**AFG3 like matrix AAA peptidase subunit 2 (AFG3L2) in Equus caballus**

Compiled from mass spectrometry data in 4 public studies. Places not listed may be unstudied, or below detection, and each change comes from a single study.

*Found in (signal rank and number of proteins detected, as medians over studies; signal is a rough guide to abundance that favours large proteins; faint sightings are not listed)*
right ventricle; rank 280 of 4600 (1 study)
left ventricle; rank 550 of 3600 (2 studies, 240 to 850)
left atrium; rank 540 of 3100 (3 studies, 330 to 1000)
right atrium; rank 630 of 3900 (2 studies, 300 to 960)
common digital extensor tendon; rank 1700 of 3800 (1 study)
superficial digital flexor tendon; rank 2000 of 4600 (1 study)
deep digital flexor tendon; rank 1900 of 3900 (1 study)